**Protein abundance in SOX2-EGFP and synapsin-dTomato double-positive cells sorted from day-40 human brain organoids [1-250 of 5759]**

Human H9 dual-reporter stem cells, with EGFP tied to SOX2 in progenitors and dTomato driven by the neuronal synapsin-1 promoter, were grown into dorsal forebrain organoids. At day 40 organoids were dissociated and cells carrying both fluorescent proteins were sorted for proteomics. Because reporter proteins persist after their genes switch off, double-positive cells are thought to include cells in transition from progenitor to neuron.

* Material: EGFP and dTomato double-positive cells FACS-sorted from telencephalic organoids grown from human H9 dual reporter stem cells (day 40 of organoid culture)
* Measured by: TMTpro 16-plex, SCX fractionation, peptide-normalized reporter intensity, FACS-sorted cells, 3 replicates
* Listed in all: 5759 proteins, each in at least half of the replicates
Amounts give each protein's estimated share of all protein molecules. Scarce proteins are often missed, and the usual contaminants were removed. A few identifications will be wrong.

Prothymosin alpha (PTMA): 0.89%; Heterogeneous nuclear ribonucleoproteins A2/B1 (HNRNPA2B1): 0.56%; Glyceraldehyde-3-phosphate dehydrogenase (GAPDH): 0.56%; Histone H1.5 (H1-5): 0.55%; Peptidyl-prolyl cis-trans isomerase A (PPIA): 0.51%; High mobility group protein B1 (HMGB1): 0.47%; Cofilin-1 (CFL1): 0.45%; Thymosin beta-4 (TMSB4X): 0.43%; Stathmin (STMN1): 0.35%; Parathymosin (PTMS): 0.33%.
Ubiquitin carboxyl-terminal hydrolase isozyme L1 (UCHL1): 0.31%; Thymosin beta-10 (TMSB10): 0.3%; Alpha-enolase (ENO1): 0.3%; Nucleophosmin (NPM1): 0.29%; Macrophage migration inhibitory factor (MIF): 0.28%; Creatine kinase B-type (CKB): 0.28%; Brain acid soluble protein 1 (BASP1): 0.26%; High mobility group protein B3 (HMGB3): 0.26%; Elongation factor 1-alpha 1 (EEF1A1): 0.26%; 14-3-3 protein zeta/delta (YWHAZ): 0.25%.
Non-POU domain-containing octamer-binding protein (NONO): 0.25%; Profilin-1 (PFN1): 0.24%; Heterogeneous nuclear ribonucleoprotein A3 (HNRNPA3): 0.23%; Histone H1.2 (H1-2): 0.23%; Lamin-B1 (LMNB1): 0.22%; Heterogeneous nuclear ribonucleoprotein D0 (HNRNPD): 0.22%; Phosphatidylethanolamine-binding protein 1 (PEBP1): 0.22%; Histone H1.10 (H1-10): 0.22%; Peroxiredoxin-2 (PRDX2): 0.21%; Acyl-CoA-binding protein (DBI): 0.21%.
Serine/arginine-rich splicing factor 3 (SRSF3): 0.21%; Non-histone chromosomal protein HMG-17 (HMGN2): 0.21%; Heterogeneous nuclear ribonucleoprotein U (HNRNPU): 0.2%; High mobility group protein HMGI-C (HMGA2): 0.2%; Glutathione S-transferase P (GSTP1): 0.2%; Enhancer of rudimentary homolog (ERH): 0.2%; Small nuclear ribonucleoprotein Sm D3 (SNRPD3): 0.19%; Cellular retinoic acid-binding protein 1 (CRABP1): 0.19%; L-lactate dehydrogenase B chain (LDHB): 0.19%; Heterogeneous nuclear ribonucleoprotein L (HNRNPL): 0.19%.
SH3 domain-binding glutamic acid-rich-like protein 3 (SH3BGRL3): 0.19%; Triosephosphate isomerase (TPI1): 0.19%; Heat shock protein HSP 90-alpha (HSP90AA1): 0.19%; Heat shock cognate 71 kDa protein (HSPA8): 0.19%; Myristoylated alanine-rich C-kinase substrate (MARCKS): 0.19%; Vimentin (VIM): 0.18%; Heterogeneous nuclear ribonucleoprotein A0 (HNRNPA0): 0.18%; Activated RNA polymerase II transcriptional coactivator p15 (SUB1): 0.18%; Signal recognition particle 9 kDa protein (SRP9): 0.18%; Large ribosomal subunit protein P2 (RPLP2): 0.17%.
Large ribosomal subunit protein eL36 (RPL36): 0.17%; 14-3-3 protein theta (YWHAQ): 0.17%; Barrier-to-autointegration factor (BANF1): 0.17%; 10 kDa heat shock protein, mitochondrial (HSPE1): 0.17%; Splicing factor, proline- and glutamine-rich (SFPQ): 0.17%; Pyruvate kinase PKM (PKM): 0.16%; Jupiter microtubule associated homolog 1 (JPT1): 0.16%; Histone H1.4 (H1-4): 0.16%; Signal recognition particle 14 kDa protein (SRP14): 0.16%; Fatty acid-binding protein, brain (FABP7): 0.16%.
Transcription intermediary factor 1-beta (TRIM28): 0.16%; Fatty acid-binding protein 5 (FABP5): 0.16%; Thymosin beta-15A (TMSB15A): 0.15%; Translation machinery-associated protein 7 (TMA7): 0.15%; Phosphoglycerate kinase 1 (PGK1): 0.15%; Peroxiredoxin-1 (PRDX1): 0.15%; Ran-specific GTPase-activating protein (RANBP1): 0.15%; Large ribosomal subunit protein eL29 (RPL29): 0.15%; Tubulin beta-3 chain (TUBB3): 0.15%; Peptidyl-prolyl cis-trans isomerase B (PPIB): 0.15%.
Small ribosomal subunit protein eS17 (RPS17): 0.15%; Core histone macro-H2A.1 (MACROH2A1): 0.15%; X-ray repair cross-complementing protein 6 (XRCC6): 0.15%; Large ribosomal subunit protein uL4 (RPL4): 0.15%; Profilin-2 (PFN2): 0.15%; Heterogeneous nuclear ribonucleoprotein M (HNRNPM): 0.14%; Nucleolin (NCL): 0.14%; Large ribosomal subunit protein uL16 (RPL10): 0.14%; Parkinson disease protein 7 (PARK7): 0.14%; Neuromodulin (GAP43): 0.14%.
Non-histone chromosomal protein HMG-14 (HMGN1): 0.14%; Hepatoma-derived growth factor (HDGF): 0.14%; Large ribosomal subunit protein eL8 (RPL7A): 0.14%; Small ribosomal subunit protein eS8 (RPS8): 0.14%; Dihydropyrimidinase-related protein 2 (DPYSL2): 0.13%; Non-selective voltage-gated ion channel VDAC1 (VDAC1): 0.13%; Thioredoxin (TXN): 0.13%; Neuronal migration protein doublecortin (DCX): 0.13%; Large ribosomal subunit protein uL18 (RPL5): 0.13%; Non-selective voltage-gated ion channel VDAC2 (VDAC2): 0.13%.
High mobility group protein B2 (HMGB2): 0.13%; Microtubule-associated protein 1B (MAP1B): 0.13%; Small ribosomal subunit protein uS13 (RPS18): 0.13%; Endoplasmic reticulum chaperone BiP (HSPA5): 0.13%; Small ribosomal subunit protein eS12 (RPS12): 0.13%; Protein disulfide-isomerase A3 (PDIA3): 0.13%; Tubulin-specific chaperone A (TBCA): 0.13%; Small ribosomal subunit protein uS11 (RPS14): 0.13%; Histone H1.0 (H1-0): 0.13%; Heat shock protein HSP 90-beta (HSP90AB1): 0.12%.
Superoxide dismutase [Cu-Zn] (SOD1): 0.12%; Malate dehydrogenase, mitochondrial (MDH2): 0.12%; Heterogeneous nuclear ribonucleoproteins C1/C2 (HNRNPC): 0.12%; Elongation factor 2 (EEF2): 0.12%; Small ribosomal subunit protein eS19 (RPS19): 0.12%; Rho GDP-dissociation inhibitor 1 (ARHGDIA): 0.12%; Large ribosomal subunit protein uL30 (RPL7): 0.12%; Small nuclear ribonucleoprotein E (SNRPE): 0.12%; Large ribosomal subunit protein eL33 (RPL35A): 0.12%; Interleukin enhancer-binding factor 3 (ILF3): 0.12%.
X-ray repair cross-complementing protein 5 (XRCC5): 0.12%; Dihydropyrimidinase-related protein 5 (DPYSL5): 0.12%; Rab GDP dissociation inhibitor alpha (GDI1): 0.12%; Chromobox protein homolog 5 (CBX5): 0.12%; Small ribosomal subunit protein eS1 (RPS3A): 0.12%; Cysteine-rich protein 2 (CRIP2): 0.12%; Large ribosomal subunit protein uL23 (RPL23A): 0.12%; Dihydropyrimidinase-related protein 3 (DPYSL3): 0.12%; Prostaglandin E synthase 3 (PTGES3): 0.12%; Myotrophin (MTPN): 0.12%.
Large ribosomal subunit protein eL43 (RPL37A): 0.12%; Ubiquitin-like modifier-activating enzyme 1 (UBA1): 0.12%; Y-box-binding protein 1 (YBX1): 0.12%; Cytochrome c (CYCS): 0.11%; Heterogeneous nuclear ribonucleoprotein A1 (HNRNPA1): 0.11%; 60 kDa heat shock protein, mitochondrial (HSPD1): 0.11%; Membrane-associated progesterone receptor component 1 (PGRMC1): 0.11%; Fructose-bisphosphate aldolase A (ALDOA): 0.11%; Small ribosomal subunit protein uS8 (RPS15A): 0.11%; Large ribosomal subunit protein uL22 (RPL17): 0.11%.
Insulin-like growth factor 2 mRNA-binding protein 1 (IGF2BP1): 0.11%; ATP synthase F(1) complex subunit beta, mitochondrial (ATP5F1B): 0.11%; MARCKS-related protein (MARCKSL1): 0.11%; Small ribosomal subunit protein uS15 (RPS13): 0.11%; Drebrin (DBN1): 0.11%; Vesicle-associated membrane protein-associated protein A (VAPA): 0.11%; Large ribosomal subunit protein uL1 (RPL10A): 0.11%; Transaldolase (TALDO1): 0.11%; Calnexin (CANX): 0.11%; ATP synthase F(1) complex subunit alpha, mitochondrial (ATP5F1A): 0.11%.
SUMO-conjugating enzyme UBC9 (UBE2I): 0.1%; Large ribosomal subunit protein eL31 (RPL31): 0.1%; Small ribosomal subunit protein uS4 (RPS9): 0.1%; Small acidic protein (SMAP): 0.1%; 14-3-3 protein eta (YWHAH): 0.1%; Matrin-3 (MATR3): 0.1%; Small ribosomal subunit protein eS21 (RPS21): 0.1%; RNA-binding protein FUS (FUS): 0.1%; Hsc70-interacting protein (ST13): 0.1%; Histone H2A type 2-B (H2AC21): 0.1%.
Acidic leucine-rich nuclear phosphoprotein 32 family member A (ANP32A): 0.1%; Large ribosomal subunit protein eL30 (RPL30): 0.099%; Large ribosomal subunit protein eL34 (RPL34): 0.099%; SAP domain-containing ribonucleoprotein (SARNP): 0.098%; DNA repair nuclease/redox regulator APEX1 (APEX1): 0.098%; Malate dehydrogenase, cytoplasmic (MDH1): 0.098%; Peroxiredoxin-5, mitochondrial (PRDX5): 0.097%; Large ribosomal subunit protein eL13 (RPL13): 0.097%; Dihydropyrimidinase-related protein 1 (CRMP1): 0.097%; Large ribosomal subunit protein uL29 (RPL35): 0.096%.
Small ribosomal subunit protein eS10 (RPS10): 0.095%; Transketolase (TKT): 0.095%; Alcohol dehydrogenase class-3 (ADH5): 0.095%; Ubiquitin-like protein NEDD8 (NEDD8): 0.095%; Serine/arginine-rich splicing factor 7 (SRSF7): 0.095%; Guanine nucleotide-binding protein G(I)/G(S)/G(O) subunit gamma-2 (GNG2): 0.094%; Calreticulin (CALR): 0.094%; Far upstream element-binding protein 1 (FUBP1): 0.093%; Non-selective voltage-gated ion channel VDAC3 (VDAC3): 0.093%; Chromobox protein homolog 3 (CBX3): 0.092%.
Histone H3-7 (H3-7): 0.091%; Fascin (FSCN1): 0.091%; RNA-binding protein 3 (RBM3): 0.091%; Endoplasmin (HSP90B1): 0.091%; 6-phosphogluconate dehydrogenase, decarboxylating (PGD): 0.09%; Small ribosomal subunit protein uS3 (RPS3): 0.09%; Small ribosomal subunit protein RACK1 (RACK1): 0.089%; 28 kDa heat- and acid-stable phosphoprotein (PDAP1): 0.089%; Large ribosomal subunit protein uL15 (RPL27A): 0.089%; MAPK-interacting and spindle-stabilizing protein-like (MAPK1IP1L): 0.089%.
Transgelin-3 (TAGLN3): 0.088%; Peptidyl-prolyl cis-trans isomerase FKBP3 (FKBP3): 0.088%; Cytochrome b-c1 complex subunit 7 (UQCRB): 0.088%; Large ribosomal subunit protein eL14 (RPL14): 0.088%; Large ribosomal subunit protein uL13 (RPL13A): 0.087%; Retinol-binding protein 1 (RBP1): 0.087%; Large ribosomal subunit protein eL18 (RPL18): 0.087%; Splicing factor U2AF 65 kDa subunit (U2AF2): 0.086%; Histone H1.3 (H1-3): 0.086%; Probable ATP-dependent RNA helicase DDX17 (DDX17): 0.086%.
Heterogeneous nuclear ribonucleoprotein D-like (HNRNPDL): 0.086%; Large ribosomal subunit protein eL28 (RPL28): 0.086%; Large ribosomal subunit protein eL38 (RPL38): 0.086%; Heterogeneous nuclear ribonucleoprotein H (HNRNPH1): 0.086%; ATPase inhibitor, mitochondrial (ATP5IF1): 0.085%; U1 small nuclear ribonucleoprotein 70 kDa (SNRNP70): 0.085%; U2 small nuclear ribonucleoprotein A' (SNRPA1): 0.084%; Clathrin light chain A (CLTA): 0.084%; Elongin-B (ELOB): 0.084%; Large ribosomal subunit protein uL10 (RPLP0): 0.084%.
Phosphoglycerate mutase 1 (PGAM1): 0.084%; Platelet-activating factor acetylhydrolase IB subunit alpha1 (PAFAH1B3): 0.084%; Small ribosomal subunit protein uS10 (RPS20): 0.084%; Cystatin-B (CSTB): 0.083%; T-complex protein 1 subunit theta (CCT8): 0.083%; Glucose-6-phosphate isomerase (GPI): 0.082%; Translationally-controlled tumor protein (TPT1): 0.081%; PC4 and SFRS1-interacting protein (PSIP1): 0.081%; Stress-70 protein, mitochondrial (HSPA9): 0.081%; Proteasome subunit alpha type-3 (PSMA3): 0.081%.
Large ribosomal subunit protein eL21 (RPL21): 0.081%; Isocitrate dehydrogenase [NADP], mitochondrial (IDH2): 0.081%; Stress-induced-phosphoprotein 1 (STIP1): 0.081%; Lamin-B2 (LMNB2): 0.08%; Small ribosomal subunit protein uS2 (RPSA): 0.08%; Calcyclin-binding protein (CACYBP): 0.08%; S-phase kinase-associated protein 1 (SKP1): 0.079%; Lupus La protein (SSB): 0.079%; ATP synthase F(1) complex subunit gamma, mitochondrial (ATP5F1C): 0.079%; Protein DEK (DEK): 0.078%.
T-complex protein 1 subunit epsilon (CCT5): 0.078%; Reticulocalbin-1 (RCN1): 0.078%; Probable ATP-dependent RNA helicase DDX5 (DDX5): 0.078%; ATP synthase F(0) complex subunit k, mitochondrial (ATP5MK): 0.077%; Large ribosomal subunit protein eL6 (RPL6): 0.077%; Peptidyl-prolyl cis-trans isomerase NIMA-interacting 4 (PIN4): 0.077%; T-complex protein 1 subunit gamma (CCT3): 0.077%; Mesencephalic astrocyte-derived neurotrophic factor (MANF): 0.077%; Protein SET (SET): 0.076%; Heterogeneous nuclear ribonucleoprotein A/B (HNRNPAB): 0.076%.
Cold-inducible RNA-binding protein (CIRBP): 0.076%; KH domain-containing, RNA-binding, signal transduction-associated protein 1 (KHDRBS1): 0.076%; Microtubule-associated protein 1 light chain 3 beta (MAP1LC3B): 0.075%; Lactoylglutathione lyase (GLO1): 0.075%; Heterochromatin protein 1-binding protein 3 (HP1BP3): 0.075%; Peptidyl-prolyl cis-trans isomerase FKBP1A (FKBP1A): 0.075%; Gamma-enolase (ENO2): 0.075%; High mobility group protein HMG-I/HMG-Y (HMGA1): 0.075%; U1 small nuclear ribonucleoprotein A (SNRPA): 0.074%; RNA transcription, translation and transport factor protein (RTRAF): 0.074%.
Isocitrate dehydrogenase [NADP] cytoplasmic (IDH1): 0.074%; Large ribosomal subunit protein uL6 (RPL9): 0.073%; Core histone macro-H2A.2 (MACROH2A2): 0.073%; Large ribosomal subunit protein eL20 (RPL18A): 0.073%; Neuronal-specific septin-3 (SEPTIN3): 0.073%; Proliferation-associated protein 2G4 (PA2G4): 0.073%; Poly [ADP-ribose] polymerase 1 (PARP1): 0.072%; Microtubule-associated protein 2 (MAP2): 0.072%; Putative hydrolase DDAH2 (DDAH2): 0.072%; Destrin (DSTN): 0.072%.

The most abundant proteins combine neuronal ones such as UCHL1 and stathmin with progenitor-associated vimentin and HMGA2, which fits a population in transition.